Title: GS2 – Glutamine synthetase, Aedes aegypti

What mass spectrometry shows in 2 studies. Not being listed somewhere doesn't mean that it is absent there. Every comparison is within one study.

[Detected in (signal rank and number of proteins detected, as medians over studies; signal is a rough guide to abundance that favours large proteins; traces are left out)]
- testis (Aedes aegypti with Wolbachia pipientis)	no. 660 of 2400 (1 study)
- embryo (Aedes aegypti with Wolbachia pipientis)	no. 440 of 1000 (1 study)
- midgut	no. 1600 of 2900 (1 study)